Uncharacterized protein (WASL), Gallus gallus

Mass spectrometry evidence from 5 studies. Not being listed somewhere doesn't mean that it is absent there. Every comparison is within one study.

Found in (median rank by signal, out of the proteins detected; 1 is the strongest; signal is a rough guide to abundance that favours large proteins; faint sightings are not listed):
- chondrogenic micromass culture; rank 2400 of 5900 (1 study)
- bursa of Fabricius (Gallus gallus with Reticuloendotheliosis virus); rank 2900 of 5600 (1 study)
- brain; rank 3400 of 6300 (1 study)
- midbrain; rank 3300 of 5800 (1 study)
- liver; rank 3400 of 5300 (1 study)